# PP_3097 (Type VI secretion system baseplate subunit TssF), Pseudomonas putida

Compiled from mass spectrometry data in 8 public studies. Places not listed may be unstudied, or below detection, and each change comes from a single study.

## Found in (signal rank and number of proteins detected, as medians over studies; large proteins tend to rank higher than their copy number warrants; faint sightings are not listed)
- cultured cells — #1000 of 1900 (7 studies, 610 to 2400)

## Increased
- fleQ deletion vs parent strain, in engineered Pseudomonas putida KT2440 strain 2162 cells: 22× (n=4)
- p-coumarate added to D-alanine and L-malate vs D-alanine and L-malate alone, in engineered Pseudomonas putida KT2440 strain grown in M9 minimal medium: 3.7× (n=3)
- 24 h vs 8 h in deepwell plates, in Pseudomonas putida KT2440 engineered strain 2595: 3.9× (n=3)
- 48 h vs 8 h in deepwell plates, in Pseudomonas putida KT2440 engineered strain 2595: 5.3× (n=3)
- 24 h vs 8 h in tubes, in Pseudomonas putida KT2440 engineered strain 2595: 3.4× (n=3)
- 48 h vs 8 h in tubes, in Pseudomonas putida KT2440 engineered strain 2595: 3.6× (n=3)
- 0.2 mM NaF vs no NaF in crcB deletion, in Pseudomonas putida KT2440 cells in early exponential growth: 5.6× (n=3)
- 0.5 uM PQQ vs DMSO, start-phase culture, in Pseudomonas putida KT2440 cells: 1.6× (n=4)
- 50 uM PQQ vs DMSO, start-phase culture, in Pseudomonas putida KT2440 cells: 1.7× (n=4)

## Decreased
- L-malate added to D-alanine vs D-alanine alone, in engineered Pseudomonas putida KT2440 strain grown in M9 minimal medium: 2.2× (n=3)
- acetate-evolved clone vs parental strain, both grown in 100 mM acetate, in genome-reduced Pseudomonas putida KT2440 SEM1.4 cells grown on acetate minimal medium: quantified only in Parental (n=4)
- gacA E197K and fabB L77P double mutant vs parental strain, both grown in 100 mM acetate, in genome-reduced Pseudomonas putida KT2440 SEM1.4 cells grown on acetate minimal medium: quantified only in Parental (n=4)